Title: Fjoh_1010 (Gas vesicle protein) in Flavobacterium johnsoniae

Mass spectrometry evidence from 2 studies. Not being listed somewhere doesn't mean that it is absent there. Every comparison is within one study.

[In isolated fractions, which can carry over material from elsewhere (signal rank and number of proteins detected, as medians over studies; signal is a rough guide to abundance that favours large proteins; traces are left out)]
- cultured cells, outer membrane: no. 190 of 1800 (1 study)
- cultured cells, membranes: no. 200 of 1600 (1 study)

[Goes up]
- membranes of Flavobacterium johnsoniae UW101 bamA depletion strain grown in CYE medium; BamA depletion (aTC removed 6 h) vs BamA induced (with aTC): 2.7x (n=3)